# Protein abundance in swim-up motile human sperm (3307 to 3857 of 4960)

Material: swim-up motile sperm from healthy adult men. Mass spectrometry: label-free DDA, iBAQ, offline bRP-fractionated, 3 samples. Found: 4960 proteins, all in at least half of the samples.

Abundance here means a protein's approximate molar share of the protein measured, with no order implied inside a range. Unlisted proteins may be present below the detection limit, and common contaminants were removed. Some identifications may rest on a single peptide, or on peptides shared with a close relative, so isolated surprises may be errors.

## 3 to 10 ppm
- Kynurenine/alpha-aminoadipate aminotransferase, mitochondrial (AADAT)
- AP2-associated protein kinase 1 (AAK1)
- Iron-sulfur clusters transporter ABCB7, mitochondrial (ABCB7)
- Broad substrate specificity ATP-binding cassette transporter ABCG2 (ABCG2)
- Lysophosphatidylserine lipase ABHD12 (ABHD12)
- BRISC complex subunit Abraxas 2 (ABRAXAS2)
- Medium-chain acyl-CoA ligase ACSF2, mitochondrial (ACSF2)
- Aminoacylase-1 (ACY1)
- Disintegrin and metalloproteinase domain-containing protein 10 (ADAM10)
- Disintegrin and metalloproteinase domain-containing protein 18 (ADAM18)
- Disintegrin and metalloproteinase domain-containing protein 21 (ADAM21)
- ATPase family gene 2 protein homolog A (AFG2A)
- Axin interactor, dorsalization-associated protein (AIDA)
- AFG2-interacting ribosome maturation factor (AIRIM)
- Adenylate kinase isoenzyme 6 (AK6)
- A-kinase anchor protein 1, mitochondrial (AKAP1)
- Dol-P-Glc:Glc(2)Man(9)GlcNAc(2)-PP-Dol alpha-1,2-glucosyltransferase (ALG10/ALG10B)
- Angiogenin (ANG)
- Ankyrin repeat domain-containing protein 42 (ANKRD42)
- Ankyrin repeat domain-containing protein 60 (ANKRD60)
- Diamine oxidase [copper-containing] (AOC1)
- Aldehyde oxidase (AOX1)
- AP-1 complex subunit gamma-like 2 (AP1G2)
- AP-3 complex subunit delta-1 (AP3D1)
- AP-3 complex subunit sigma-2 (AP3S2)
- AP-4 complex subunit beta-1 (AP4B1)
- AP-4 complex subunit epsilon-1 (AP4E1)
- Apoptotic protease-activating factor 1 (APAF1)
- Gamma-secretase subunit APH-1A (APH1A)
- Apoptosis inhibitor 5 (API5)
- MICOS complex subunit MIC27 (APOOL)
- Amyloid-beta precursor protein (APP)
- Arf-GAP with Rho-GAP domain, ANK repeat and PH domain-containing protein 1 (ARAP1)
- ADP-ribosylation factor GTPase-activating protein 1 (ARFGAP1)
- Brefeldin A-inhibited guanine nucleotide-exchange protein 1 (ARFGEF1)
- ADP-ribosylation factor-related protein 1 (ARFRP1)
- Rho GTPase-activating protein 6 (ARHGAP6)
- Rho guanine nucleotide exchange factor 7 (ARHGEF7)
- ADP-ribosylation factor-like protein 5A (ARL5A)
- ADP-ribosylation factor-like protein 6 (ARL6)
- Armadillo repeat-containing protein 1 (ARMC1)
- Beta-arrestin-1 (ARRB1)
- Asparagine synthetase [glutamine-hydrolyzing] (ASNS)
- Tether containing UBX domain for GLUT4 (ASPSCR1)
- Alpha-tubulin N-acetyltransferase 1 (ATAT1)
- Autophagy-related protein 16-1 (ATG16L1)
- Autophagy-related protein 2 homolog B (ATG2B)
- Autophagy-related protein 9A (ATG9A)
- Renin receptor (ATP6AP2)
- V-type proton ATPase 116 kDa subunit a 2 (ATP6V0A2)
- Copper-transporting ATPase 2 (ATP7B)
- Phospholipid-transporting ATPase IA (ATP8A1)
- ATP synthase mitochondrial F1 complex assembly factor 2 (ATPAF2)
- B9 domain-containing protein 1 (B9D1)
- BBSome complex member BBS4 (BBS4)
- Bcl-2-like protein 1 (BCL2L1)
- Polycomb complex protein BMI-1 (BMI1)
- Golgi-resident adenosine 3',5'-bisphosphate 3'-phosphatase (BPNT2)
- Integrator complex assembly factor BRAT1 (BRAT1)
- eIF5-mimic protein 1 (BZW2)
- Uncharacterized protein C11orf42 (C11orf42)
- Putative uncharacterized protein C19orf81 (C19orf81)
- C1GALT1-specific chaperone 1 (C1GALT1C1)
- Uncharacterized protein C4orf17 (C4orf17)
- Uncharacterized protein C6orf136 (C6orf136)
- Guanine nucleotide exchange factor C9orf72 (C9orf72)
- Calreticulin-3 (CALR3)
- Cation channel sperm-associated protein 4 (CATSPER4)
- Coiled-coil domain-containing protein 121 (CCDC121)
- Coiled-coil domain-containing protein 175 (CCDC175)
- Coiled-coil domain-containing protein 178 (CCDC178)
- Coiled-coil domain-containing protein 18 (CCDC18)
- Coiled-coil domain-containing protein 187 (CCDC187)
- Coiled-coil domain-containing protein 50 (CCDC50)
- Coiled-coil domain-containing protein 88B (CCDC88B)
- Coiled-coil domain-containing protein 91 (CCDC91)
- Dual specificity protein phosphatase CDC14C (CDC14C)
- CDP-diacylglycerol--inositol 3-phosphatidyltransferase (CDIPT)
- CDK5 regulatory subunit-associated protein 3 (CDK5RAP3)
- Cerebral dopamine neurotrophic factor (CDNF)
- Phosphatidate cytidylyltransferase 2 (CDS2)
- Protein CDV3 homolog (CDV3)
- Centrosomal protein of 44 kDa (CEP44)
- Centrosomal protein of 63 kDa (CEP63)
- Centrosomal protein of 95 kDa (CEP95)
- Centrin-2 (CETN2)
- Cilia- and flagella-associated protein 300 (CFAP300)
- Charged multivesicular body protein 4a (CHMP4A)
- Inhibitor of nuclear factor kappa-B kinase subunit alpha (CHUK)
- Cytosolic iron-sulfur assembly component 3 (CIAO3)
- CDGSH iron-sulfur domain-containing protein 3, mitochondrial (CISD3)
- Cytoskeleton-associated protein 5 (CKAP5)
- Chloride intracellular channel protein 3 (CLIC3)
- Colipase-like protein 2 (CLPSL2)
- CCR4-NOT transcription complex subunit 1 (CNOT1)
- CCR4-NOT transcription complex subunit 10 (CNOT10)
- CCR4-NOT transcription complex subunit 11 (CNOT11)
- CCR4-NOT transcription complex subunit 9 (CNOT9)
- Contactin-2 (CNTN2)
- Centriolin (CNTRL)
- Conserved oligomeric Golgi complex subunit 1 (COG1)
- Procollagen galactosyltransferase 1 (COLGALT1)
- Ubiquinone biosynthesis monooxygenase COQ6, mitochondrial (COQ6)
- Cytochrome c oxidase copper chaperone (COX17)
- Ceruloplasmin (CP)
- Carboxypeptidase O (CPO)
- Cleavage and polyadenylation specificity factor subunit 2 (CPSF2)
- Cleavage and polyadenylation specificity factor subunit 3 (CPSF3)
- Carnitine O-palmitoyltransferase 1, liver isoform (CPT1A)
- Protein disulfide isomerase CRELD1 (CRELD1)
- Cysteine-rich secretory protein 3 (CRISP3)
- Crk-like protein (CRKL)
- Cartilage acidic protein 1 (CRTAC1)
- Gamma-crystallin C (CRYGC)
- Casein kinase I isoform delta (CSNK1D/CSNK1E)
- C-terminal-binding protein 1 (CTBP1)
- Catenin beta-1 (CTNNB1)
- CTP synthase 1 (CTPS1)
- Lysosomal protective protein (CTSA)
- Src substrate cortactin (CTTN)
- Cullin-4B (CUL4B)
- Protein CutA (CUTA)
- Cytochrome b5 reductase 4 (CYB5R4)
- Cytoplasmic FMR1-interacting protein 1 (CYFIP1)
- Cytochrome P450 4F8 (CYP4F8)
- Lanosterol 14-alpha demethylase (CYP51A1)
- Dephospho-CoA kinase domain-containing protein (DCAKD)
- m7GpppX diphosphatase (DCPS)
- Probable ATP-dependent RNA helicase DDX4 (DDX4)
- Protein DGCR6 (DGCR6)
- 2-oxoadipate dehydrogenase complex component E1 (DHTKD1)
- ATP-dependent RNA helicase DHX30 (DHX30)
- ATP-dependent DNA/RNA helicase DHX36 (DHX36)
- Disco-interacting protein 2 homolog B (DIP2B)
- DnaJ homolog subfamily B member 2 (DNAJB2)
- DnaJ homolog subfamily C member 10 (DNAJC10)
- Protein DOP1B (DOP1B)
- Developmentally-regulated GTP-binding protein 1 (DRG1)
- Cytoplasmic dynein 1 light intermediate chain 2 (DYNC1LI2)
- Cytoplasmic dynein 2 light intermediate chain 1 (DYNC2LI1)
- Dysferlin (DYSF)
- Nondiscriminating glutamyl-tRNA synthetase EARS2, mitochondrial (EARS2)
- Elongation factor-like GTPase 1 (EFL1)
- 116 kDa U5 small nuclear ribonucleoprotein component (EFTUD2)
- Etoposide-induced protein 2.4 homolog (EI24)
- Eukaryotic translation initiation factor 4 gamma 2 (EIF4G2)
- Elongator complex protein 1 (ELP1)
- Elongator complex protein 3 (ELP3)
- Elongator complex protein 5 (ELP5)
- ER membrane protein complex subunit 1 (EMC1)
- ER membrane protein complex subunit 3 (EMC3)
- ER membrane protein complex subunit 8 (EMC8)
- Protein enabled homolog (ENAH)
- Mitochondrial enolase superfamily member 1 (ENOSF1)
- Epsin-1 (EPN1)
- Epidermal growth factor receptor substrate 15 (EPS15)
- Epidermal growth factor receptor substrate 15-like 1 (EPS15L1)
- Epidermal growth factor receptor kinase substrate 8-like protein 2 (EPS8L2)
- Glutamate-rich protein 3 (ERICH3)
- Ethanolamine kinase 1 (ETNK1)
- Exocyst complex component 1 (EXOC1)
- Exocyst complex component 3 (EXOC3)
- Exocyst complex component 4 (EXOC4)
- Exocyst complex component 8 (EXOC8)
- Oxaloacetate tautomerase FAHD2B, mitochondrial (FAHD2B)
- Protein FAM135B (FAM135B)
- Protein FAM136A (FAM136A)
- Soluble lamin-associated protein of 75 kDa (FAM169A)
- Protein FAM177A1 (FAM177A1)
- Protein FAM185A (FAM185A)
- Ig-like V-type domain-containing protein FAM187A (FAM187A)
- Protein FAM187B (FAM187B)
- Protein FAM234A (FAM234A)
- Protein FAM83F (FAM83F)
- Protein FAM8A1 (FAM8A1)
- Protein FAM98A (FAM98A)
- Protein FAM98B (FAM98B)
- Protein FAM98C (FAM98C)
- Fibronectin type 3 and ankyrin repeat domains protein 1 (FANK1)
- Fructose-1,6-bisphosphatase isozyme 2 (FBP2)
- F-box/LRR-repeat protein 15 (FBXL15)
- F-box/SPRY domain-containing protein 1 (FBXO45)
- High affinity immunoglobulin gamma Fc receptor I (FCGR1A/FCGR1BP)
- Ferredoxin-2, mitochondrial (FDX2)
- FGGY carbohydrate kinase domain-containing protein (FGGY)
- Flagellum-associated coiled-coil domain-containing protein 1 (FLACC1)
- Ketosamine-3-kinase (FN3KRP)
- Fibrous sheath CABYR-binding protein (FSCB)
- Fibronectin type III and SPRY domain-containing protein 1 (FSD1)
- Plasma alpha-L-fucosidase (FUCA2)
- N-acetylgalactosamine-6-sulfatase (GALNS)
- Guanidinoacetate N-methyltransferase (GAMT)
- GDP-D-glucose phosphorylase 1 (GDPGP1)
- Glucose-fructose oxidoreductase domain-containing protein 2 (GFOD2)
- Glucose-induced degradation protein 8 homolog (GID8)
- Glycoprotein integral membrane protein 1 (GINM1)
- Beta-galactosidase (GLB1)
- Glomulin (GLMN)
- Cytokine-like nuclear factor N-PAC (GLYR1)
- Protein GOLM2 (GOLM2)
- Golgi phosphoprotein 3 (GOLPH3)
- GPI-anchor transamidase component GPAA1 (GPAA1)
- Progranulin (GRN)
- Eukaryotic peptide chain release factor GTP-binding subunit ERF3B (GSPT2)
- Guanylate kinase (GUK1)
- HCLS1-associated protein X-1 (HAX1)
- Histone deacetylase 2 (HDAC2)
- Hepatoma-derived growth factor (HDGF)
- HEAT repeat-containing protein 4 (HEATR4)
- Heme-binding protein 1 (HEBP1)
- Homocysteine-responsive endoplasmic reticulum-resident ubiquitin-like domain member 2 protein (HERPUD2)
- Protein HGH1 homolog (HGH1)
- Biotin--protein ligase (HLCS)
- Heterogeneous nuclear ribonucleoprotein A/B (HNRNPAB)
- Heterogeneous nuclear ribonucleoprotein H3 (HNRNPH3)
- Heterogeneous nuclear ribonucleoprotein R (HNRNPR)
- Heterogeneous nuclear ribonucleoprotein U-like protein 1 (HNRNPUL1)
- Serine protease HTRA1 (HTRA1)
- Intraflagellar transport protein 46 homolog (IFT46)
- Intraflagellar transport protein 88 homolog (IFT88)
- Inhibitor of nuclear factor kappa-B kinase-interacting protein (IKBIP)
- Scaffold protein ILK (ILK)
- Inositol monophosphatase 2 (IMPA2)
- Inositol polyphosphate-5-phosphatase A (INPP5A)
- Inositol hexakisphosphate kinase 1 (IP6K1)
- IQ motif and SEC7 domain-containing protein 1 (IQSEC1)
- Interferon-stimulated 20 kDa exonuclease-like 2 (ISG20L2)
- T-cell immunomodulatory protein (ITFG1)
- Bifunctional peptidase and (3S)-lysyl hydroxylase JMJD7 (JMJD7/PLA2G4B)
- JmjC domain-containing protein 8 (JMJD8)
- Voltage-gated potassium channel subunit beta-2 (KCNAB2)
- BTB/POZ domain-containing protein KCTD14 (KCTD14)
- KH domain-containing, RNA-binding, signal transduction-associated protein 1 (KHDRBS1)
- Kinesin-like protein KIF1A (KIF1A)
- Kinesin-like protein KIF23 (KIF23)
- Kinesin-like protein KIF2C (KIF2C)
- KIF-binding protein (KIFBP)
- Kelch domain-containing protein 3 (KLHDC3)
- Kelch domain-containing protein 9 (KLHDC9)
- Kelch-like protein 36 (KLHL36)
- Importin subunit alpha-6 (KPNA5)
- Kynurenine--oxoglutarate transaminase 3 (KYAT3)
- Kynureninase (KYNU)
- Lebercilin (LCA5)
- Lysocardiolipin acyltransferase 1 (LCLAT1)
- Left-right determination factor 1 (LEFTY1/LEFTY2)
- LEM domain-containing protein 2 (LEMD2)
- VIP36-like protein (LMAN2L)
- Lysosomal cobalamin transport escort protein LMBD1 (LMBRD1)
- Lipopolysaccharide-responsive and beige-like anchor protein (LRBA)
- Leucine-rich repeat-containing protein 46 (LRRC46)
- Protein LSM12 (LSM12)
- Acyl-protein thioesterase 2 (LYPLA2)
- Protein maelstrom homolog (MAEL)
- MAM domain-containing protein 2 (MAMDC2)
- Alpha-mannosidase 2x (MAN2A2)
- Amine oxidase [flavin-containing] A (MAOA)
- Mitogen-activated protein kinase 13 (MAPK13)
- Mitogen-activated protein kinase 9 (MAPK9)
- Microtubule-associated protein RP/EB family member 3 (MAPRE3)
- Myristoylated alanine-rich C-kinase substrate (MARCKS)
- Serine/threonine-protein kinase MARK2 (MARK2)
- Protein MEMO1 (MEMO1)
- Meteorin (METRN)
- RNA-binding protein MEX3B (MEX3B)
- Mitochondrial fission factor (MFF)
- Major facilitator superfamily domain-containing protein 10 (MFSD10)
- Migration and invasion-inhibitory protein (MIIP)
- Double-strand break repair protein MRE11 (MRE11)
- Large ribosomal subunit protein mL46 (MRPL46)
- Small ribosomal subunit protein bS16m (MRPS16)
- Small ribosomal subunit protein mS34 (MRPS34)
- Mitochondrial carrier homolog 1 (MTCH1)
- Methylenetetrahydrofolate reductase (NADPH) (MTHFR)
- Translation initiation factor IF-2, mitochondrial (MTIF2)
- Methionine synthase reductase (MTRR)
- Myeloid differentiation primary response protein MyD88 (MYD88)
- Myosin light chain 4 (MYL4)
- Unconventional myosin-Id (MYO1D)
- Unconventional myosin-Va (MYO5A)
- N-alpha-acetyltransferase 10 (NAA10)
- N-alpha-acetyltransferase 25, NatB auxiliary subunit (NAA25)
- N-alpha-acetyltransferase 40 (NAA40)
- N-acyl-phosphatidylethanolamine-hydrolyzing phospholipase D (NAPEPLD)
- Gamma-soluble NSF attachment protein (NAPG)
- Neutral cholesterol ester hydrolase 1 (NCEH1)
- Protein NDNF (NDNF)
- NADPH-dependent diflavin oxidoreductase 1 (NDOR1)
- Serine/threonine-protein kinase Nek9 (NEK9)
- Neudesin (NENF)
- Sialidase-1 (NEU1)
- Nuclear factor NF-kappa-B p105 subunit (NFKB1)
- NF-X1-type zinc finger protein NFXL1 (NFXL1)
- Glycylpeptide N-tetradecanoyltransferase 1 (NMT1)
- RNA-binding protein Nova-2 (NOVA2)
- Nuclear pore complex-interacting protein family member A8 (NPIPA8/NPIPA7/NPIPA1/…)
- Nuclear pore complex-interacting protein family member B7 (NPIPB7/NPIPB9/NPIPB8)
- Neuronal pentraxin-1 (NPTX1)
- Nuclear receptor-binding protein 2 (NRBP2)
- Protein N-terminal asparagine amidohydrolase (NTAN1)
- NEDD8 ultimate buster 1 (NUB1)
- Nucleobindin-1 (NUCB1)
- NAD-capped RNA hydrolase NUDT12 (NUDT12)
- Nucleotide triphosphate diphosphatase NUDT15 (NUDT15)
- Tudor-interacting repair regulator protein (NUDT16L1)
- Cleavage and polyadenylation specificity factor subunit 5 (NUDT21)
- Mitochondrial coenzyme A diphosphatase NUDT8 (NUDT8)
- Nucleoredoxin (NXN)
- 2-oxoglutarate and iron-dependent oxygenase domain-containing protein 2 (OGFOD2)
- Protein OS-9 (OS9)
- Phosphofurin acidic cluster sorting protein 1 (PACS1)
- Glycodelin (PAEP)
- Serine/threonine-protein kinase PAK 1 (PAK1)
- Serine/threonine-protein kinase PAK 4 (PAK4)
- Peptidyl-glycine alpha-amidating monooxygenase (PAM)
- Pantothenate kinase 2, mitochondrial (PANK2)
- 4'-phosphopantetheine phosphatase (PANK4)
- Membrane progestin receptor epsilon (PAQR9)
- Poly [ADP-ribose] polymerase 1 (PARP1)
- Protein PAXX (PAXX)
- PCI domain-containing protein 2 (PCID2)
- Pecanex-like protein 4 (PCNX4)
- Proprotein convertase subtilisin/kexin type 4 (PCSK4)
- Choline-phosphate cytidylyltransferase A (PCYT1A)
- Dual specificity calcium/calmodulin-dependent 3',5'-cyclic nucleotide phosphodiesterase 1A (PDE1A)
- Peptide deformylase, mitochondrial (PDF)
- Protein disulfide-isomerase A5 (PDIA5)
- PDZ domain-containing protein 2 (PDZD2)
- Peroxisomal biogenesis factor 3 (PEX3)
- 5-phosphohydroxy-L-lysine phospho-lyase (PHYKPL)
- GPI ethanolamine phosphate transferase 3, catalytic subunit (PIGO)
- GPI-anchor transamidase component PIGS (PIGS)
- Phosphatidylinositol 3-kinase regulatory subunit alpha (PIK3R1)
- Peptidyl-prolyl cis-trans isomerase NIMA-interacting 1 (PIN1)
- Phosphatidylinositol 5-phosphate 4-kinase type-2 alpha (PIP4K2A)
- Phosphatidylinositol 5-phosphate 4-kinase type-2 beta (PIP4K2B)
- Type 1 phosphatidylinositol 4,5-bisphosphate 4-phosphatase (PIP4P1)
- Phosphatidylserine decarboxylase proenzyme, mitochondrial (PISD)
- Serine/threonine-protein kinase N1 (PKN1)
- Phospholipase A and acyltransferase 5 (PLAAT5)
- 1-phosphatidylinositol 4,5-bisphosphate phosphodiesterase delta-1 (PLCD1)
- Multifunctional procollagen lysine hydroxylase and glycosyltransferase LH3 (PLOD3)
- Myelin proteolipid protein (PLP1)
- Phospholipid transfer protein (PLTP)
- Calcium-independent phospholipase A2-gamma (PNPLA8)
- Pyridoxine-5'-phosphate oxidase (PNPO)
- Protein O-linked-mannose beta-1,4-N-acetylglucosaminyltransferase 2 (POMGNT2)
- Serum paraoxonase/lactonase 3 (PON3)
- Liprin-beta-1 (PPFIBP1/PPFIBP2)
- Peptidyl-prolyl cis-trans isomerase C (PPIC)
- Protein phosphatase 1J (PPM1J)
- cAMP-dependent protein kinase catalytic subunit beta (PRKACB)
- Serine/threonine-protein kinase D1 (PRKD1)
- E3 ubiquitin-protein ligase parkin (PRKN)
- Prostamide/prostaglandin F synthase (PRXL2B)
- 26S proteasome non-ATPase regulatory subunit 10 (PSMD10)
- Phosphatidylserine synthase 1 (PTDSS1)
- Prostaglandin E synthase 2 (PTGES2)
- Pleiotrophin (PTN)
- Tyrosine-protein phosphatase non-receptor type 11 (PTPN11)
- Tyrosine-protein phosphatase non-receptor type 23 (PTPN23)
- Transcriptional regulator protein Pur-beta (PURB)
- Glutaminyl-peptide cyclotransferase (QPCT)
- Ras-related protein Rab-24 (RAB24)
- Ras-related protein Rab-33A (RAB33A)
- Rab3 GTPase-activating protein catalytic subunit (RAB3GAP1)
- Ras-related protein Rab-43 (RAB43)
- Ras-related protein Rab-5A (RAB5A)
- Rab GTPase-binding effector protein 1 (RABEP1)
- Rab9 effector protein with kelch motifs (RABEPK)
- Rab GTPase-activating protein 1 (RABGAP1)
- Rab5 GDP/GTP exchange factor (RABGEF1)
- DNA repair protein RAD50 (RAD50)
- Ras-related protein Rap-1A (RAP1A)
- Rap1 GTPase-activating protein 1 (RAP1GAP)
- Ras GTPase-activating protein 1 (RASA1)
- RB1-inducible coiled-coil protein 1 (RB1CC1)
- Reticulophagy regulator 1 (RETREG1)
- Reticulophagy regulator 2 (RETREG2)
- Transcription factor RFX4 (RFX4)
- RANBP2-like and GRIP domain-containing protein 2 (RGPD2/RGPD1)
- Regulator of G-protein signaling protein-like (RGSL1)
- Rho-related GTP-binding protein RhoF (RHOF)
- RIIa domain-containing protein 1 (RIIAD1)
- RIMS-binding protein 3B (RIMBP3B/RIMBP3C)
- GTP-binding protein Rit1 (RIT1)
- E3 ubiquitin-protein ligase RNF133 (RNF133)
- E3 ubiquitin-protein ligase RNF14 (RNF14)
- RING finger protein 17 (RNF17)
- RNA-binding protein RO60 (RO60)
- Protein rogdi homolog (ROGDI)
- Replication protein A 14 kDa subunit (RPA3)
- RNA polymerase II-associated protein 3 (RPAP3)
- Ribulose-phosphate 3-epimerase (RPE/RPEL1)
- Ribosome-binding protein 1 (RRBP1)
- Ras suppressor protein 1 (RSU1)
- NAD(P)H oxidoreductase RTN4IP1, mitochondrial (RTN4IP1)
- Rotatin (RTTN)
- RUS family member 1 (RUSF1)
- Secretory carrier-associated membrane protein 1 (SCAMP1)
- Lysosome membrane protein 2 (SCARB2)
- Serine dehydratase-like (SDSL)
- Protein transport protein Sec24C (SEC24C)
- Ethanolaminephosphotransferase 1 (SELENOI)
- Selenoprotein V (SELENOV)
- Semaphorin-3C (SEMA3C)
- Semaphorin-3F (SEMA3F)
- Sentrin-specific protease 8 (SENP8)
- O-phosphoseryl-tRNA(Sec) selenium transferase (SEPSECS)
- Serpin B7 (SERPINB7)
- Pigment epithelium-derived factor (SERPINF1)
- Vesicle transport protein SFT2C (SFT2D3)
- Testicular spindle-associated protein SHCBP1L (SHCBP1L)
- Sonic hedgehog protein (SHH)
- Sialate O-acetylesterase (SIAE)
- Serine/threonine-protein kinase SIK3 (SIK3)
- Signal-regulatory protein delta (SIRPD)
- NAD-dependent protein deacetylase sirtuin-3, mitochondrial (SIRT3)
- Solute carrier family 12 member 6 (SLC12A6)
- Mitochondrial S-adenosylmethionine carrier protein (SLC25A26)
- Mitochondrial carrier protein SCaMC-3L (SLC25A41)
- Chloride anion exchanger (SLC26A3)
- Long-chain fatty acid transport protein 2 (SLC27A2)
- Solute carrier family 35 member B1 (SLC35B1)
- Choline transporter-like protein 4 (SLC44A4)
- Sodium-dependent multivitamin transporter (SLC5A6)
- Stromal membrane-associated protein 2 (SMAP2)
- Guanine nucleotide exchange protein SMCR8 (SMCR8)
- Small integral membrane protein 1 (SMIM1)
- Survival motor neuron protein (SMN1)
- Acid sphingomyelinase-like phosphodiesterase 3b (SMPDL3B)
- SNARE-associated protein Snapin (SNAPIN)
- Sorting nexin-5 (SNX5)
- Sclerostin domain-containing protein 1 (SOSTDC1)
- Spartin (SPART)
- Spermatogenesis-associated protein 9 (SPATA9)
- Speriolin-like protein (SPATC1L)
- Speedy protein E16 (SPDYE16/SPDYE11/SPDYE3)
- Speedy protein E5 (SPDYE5/SPDYE2/SPDYE2B/…)
- Mitochondrial inner membrane m-AAA protease component paraplegin (SPG7)
- Spindlin-1 (SPIN1)
- Signal peptide peptidase-like 2A (SPPL2A)
- Proto-oncogene tyrosine-protein kinase Src (SRC)
- Spermidine synthase (SRM)
- Signal recognition particle subunit SRP68 (SRP68)
- Serine/arginine repetitive matrix protein 5 (SRRM5)
- Serine/arginine-rich splicing factor 10 (SRSF10/SRSF12)
- Lupus La protein (SSB)
- Translocon-associated protein subunit gamma (SSR3)
- Afadin- and alpha-actinin-binding protein (SSX2IP)
- Signal transducer and activator of transcription 2 (STAT2)
- Signal transducer and activator of transcription 6 (STAT6)
- Serine/threonine-protein kinase 16 (STK16)
- Serine/threonine-protein kinase 31 (STK31)
- Serine/threonine-protein kinase 38-like (STK38L)
- Serine/threonine-protein kinase 4 (STK4)
- CST complex subunit STN1 (STN1)
- Striatin-3 (STRN3)
- Syntaxin-3 (STX3)
- Syntaxin-binding protein 1 (STXBP1)
- Syntaxin-binding protein 5 (STXBP5)
- SURP and G-patch domain-containing protein 1 (SUGP1)
- Sulfotransferase 1A1 (SULT1A1/SULT1A2/SULT1A4/…)
- Transcription elongation factor SPT5 (SUPT5H)
- Tyrosine-protein kinase SYK (SYK)
- TGF-beta-activated kinase 1 and MAP3K7-binding protein 1 (TAB1)
- Phosphatidate cytidylyltransferase, mitochondrial (TAMM41)
- Antigen peptide transporter 1 (TAP1)
- Transmembrane anterior posterior transformation protein 1 homolog (TAPT1)
- Threonine--tRNA ligase, mitochondrial (TARS2)
- TBC1 domain family member 31 (TBC1D31)
- TBC1 domain family member 7 (TBC1D7)
- Tubulin-specific chaperone C (TBCC)
- Ribosome quality control complex subunit TCF25 (TCF25)
- Tectonic-3 (TCTN3)
- Testis-expressed protein 13A (TEX13A)
- Testis-expressed protein 52 (TEX52)
- Thrombospondin-4 (THBS4)
- Probable tRNA(His) guanylyltransferase (THG1L)
- Thrombospondin type-1 domain-containing protein 4 (THSD4)
- Thymocyte nuclear protein 1 (THYN1)
- Tigger transposable element-derived protein 1 (TIGD1)
- Mitochondrial import inner membrane translocase subunit Tim17-B (TIMM17B)
- Putative divalent cation/proton antiporter TMEM165 (TMEM165)
- Transmembrane protein 168 (TMEM168)
- Transmembrane protein 214 (TMEM214)
- Transmembrane protein 231 (TMEM231)
- TATA element modulatory factor (TMF1)
- Tropomodulin-3 (TMOD3)
- Transmembrane and ubiquitin-like domain-containing protein 2 (TMUB2)
- Tenascin (TNC)
- Transportin-2 (TNPO2)
- Mitochondrial import receptor subunit TOM40B (TOMM40L)
- Torsin-1A (TOR1A)
- EKC/KEOPS complex subunit TP53RK (TP53RK)
- Tumor protein D52 (TPD52)
- Tubulin polyglutamylase complex subunit 2 (TPGS2)
- Thiamine pyrophosphokinase 1 (TPK1)
- Tripeptidyl-peptidase 1 (TPP1)
- Transformer-2 protein homolog beta (TRA2B)
- Tumor necrosis factor receptor type 1-associated DEATH domain protein (TRADD)
- Trafficking protein particle complex subunit 11 (TRAPPC11)
- Trafficking protein particle complex subunit 6B (TRAPPC6B)
- E3 ubiquitin-protein ligase TRIM17 (TRIM17)
- Tripartite motif-containing protein 55 (TRIM55)
- tRNA (adenine(58)-N(1))-methyltransferase catalytic subunit TRMT61A (TRMT61A)
- TSC22 domain family protein 1 (TSC22D1)
- Tetratricopeptide repeat protein 38 (TTC38)
- Tubulin beta-3 chain (TUBB3)
- Twisted gastrulation protein homolog 1 (TWSG1)
- Thioredoxin domain-containing protein 8 (TXNDC8)
- Ubiquitin-associated domain-containing protein 1 (UBAC1)
- Ubiquitin-conjugating enzyme E2 J1 (UBE2J1)
- (E3-independent) E2 ubiquitin-conjugating enzyme (UBE2O)
- UbiA prenyltransferase domain-containing protein 1 (UBIAD1)
- Ubiquitin-like protein 4B (UBL4B)
- E3 ubiquitin-protein ligase UBR1 (UBR1)
- UDP-glucose:glycoprotein glucosyltransferase 2 (UGGT2)
- Protein unc-13 homolog B (UNC13B)
- Ubiquitin carboxyl-terminal hydrolase 47 (USP47)
- Protein N-lysine methyltransferase METTL21D (VCPKMT)
- Vacuolar protein sorting-associated protein 16 homolog (VPS16)
- Vacuolar protein sorting-associated protein 18 homolog (VPS18)
- Vacuolar protein sorting-associated protein 33A (VPS33A)
- Vacuolar protein sorting-associated protein 33B (VPS33B)
- Vam6/Vps39-like protein (VPS39)
- Vacuolar protein sorting-associated protein 41 homolog (VPS41)
- Vacuolar protein sorting-associated protein 51 homolog (VPS51)
- Vacuolar protein sorting-associated protein 52 homolog (VPS52)
- Vacuolar protein sorting-associated protein 53 homolog (VPS53)
- von Willebrand factor A domain-containing protein 1 (VWA1)
- WASH complex subunit 3 (WASHC3)
- WASH complex subunit 5 (WASHC5)
- WD repeat-containing protein 13 (WDR13)
- WD repeat-containing protein 19 (WDR19)
- WD repeat-containing protein 37 (WDR37)
- WD repeat-containing protein 44 (WDR44)
- WD repeat-containing protein 62 (WDR62)
- WAP four-disulfide core domain protein 2 (WFDC2)
- Serine/threonine-protein kinase WNK1 (WNK1)
- Exportin-4 (XPO4)
- X-ray repair cross-complementing protein 5 (XRCC5)
- X-ray radiation resistance-associated protein 1 (XRRA1)
- Xylulose kinase (XYLB)
- Tyrosine-protein kinase Yes (YES1)
- Protein YIPF2 (YIPF2)
- Protein YIPF4 (YIPF4)
- Protein YIPF6 (YIPF6)
- Zinc finger C2HC domain-containing protein 1B (ZC2HC1B)
- Zinc finger protein 185 (ZNF185)
- BUB3-interacting and GLEBS motif-containing protein ZNF207 (ZNF207)